## CCR4-associated factor 16 (CAF16) in Saccharomyces cerevisiae [P43569]

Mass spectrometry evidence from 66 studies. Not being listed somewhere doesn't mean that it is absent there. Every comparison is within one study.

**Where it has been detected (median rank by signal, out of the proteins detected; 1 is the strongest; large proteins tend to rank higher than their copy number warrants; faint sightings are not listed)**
- cultured cells [no. 1400 of 3300 (63 studies, middle half 1200 to 1700)]
- colonies [no. 1500 of 2500 (1 study)]

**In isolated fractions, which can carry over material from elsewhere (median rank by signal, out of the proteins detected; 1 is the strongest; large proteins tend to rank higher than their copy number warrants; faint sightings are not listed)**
- cultured cells, cytosol [no. 770 of 2600 (1 study)]

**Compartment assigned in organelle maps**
- cytosol [yeast cells]

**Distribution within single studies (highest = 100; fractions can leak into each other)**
- fractions of cultured cells: cytosol 100, 3,000 g pellet 20, 12,000 g pellet 15, 24,000 g pellet 14, down to 78,000 g pellet 4

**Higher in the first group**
- desiccated and rehydrated soluble fraction vs total lysate, in clarified lysate of Saccharomyces cerevisiae BY4742 cells from log-phase culture: 1.9-fold (n=3)

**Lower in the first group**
- nitrogen limitation (C/N 30) vs carbon limitation, in Saccharomyces cerevisiae chemostat cultures at dilution rate 0.2 per hour: 1.4-fold (n=2)
- nitrogen limitation (C/N 50) vs carbon limitation, in Saccharomyces cerevisiae chemostat cultures at dilution rate 0.2 per hour: 1.4-fold (n=2)

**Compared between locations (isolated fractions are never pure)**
- Elo3-isolated ER membranes vs whole cell lysate, in Saccharomyces cerevisiae cells expressing Elo3 bait grown in SCD complete medium: 4.8-fold lower (n=3)
- Rtn1-isolated ER membranes vs whole cell lysate, in Saccharomyces cerevisiae cells expressing Rtn1 bait grown in SCD complete medium: 4.2-fold lower (n=3)